== N-Methylanthranilic acid ==

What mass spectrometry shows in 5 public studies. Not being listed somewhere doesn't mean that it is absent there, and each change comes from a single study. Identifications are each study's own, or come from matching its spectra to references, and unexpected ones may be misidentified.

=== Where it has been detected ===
latex (Hevea brasiliensis)	1 study
jejunum lumen (Homo sapiens)	1 study
blood serum (Homo sapiens)	1 study
feces (Mus musculus)	1 study

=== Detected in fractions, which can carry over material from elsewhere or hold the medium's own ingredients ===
root exudate (Avena barbata)	1 study

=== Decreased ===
high-cellulose purified diet with 1.9% inulin vs low-fiber purified diet, both with anti-PD-1 — feces of female C57BL/6J mice bearing subcutaneous tumors — 2.3× (n=6)
high-cellulose purified diet with 8% inulin vs low-fiber purified diet, both with anti-PD-1 — feces of female C57BL/6J mice bearing subcutaneous tumors — 2.7× (n=6)